# ube4b, Ubiquitin conjugation factor E4 B in Danio rerio [A0A8M9PKI9]

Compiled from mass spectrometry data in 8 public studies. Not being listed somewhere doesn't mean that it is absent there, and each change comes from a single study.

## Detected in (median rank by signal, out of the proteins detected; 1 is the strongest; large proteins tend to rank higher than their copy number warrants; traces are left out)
gastrointestinal tract	no. 610 of 1700 (1 study)
embryo	no. 2400 of 7700 (1 study)
atrium	no. 2000 of 5300 (1 study)
ventricle	no. 2100 of 5000 (1 study)
sperm	no. 2500 of 4700 (1 study)
larval trunk	no. 3100 of 6800 (1 study)
PAC2 cells	no. 3200 of 6400 (1 study)
larva	no. 3500 of 6000 (1 study)

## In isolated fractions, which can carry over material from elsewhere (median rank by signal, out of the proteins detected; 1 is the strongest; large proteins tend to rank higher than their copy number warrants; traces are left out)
lens, nucleus	no. 460 of 1500 (1 study)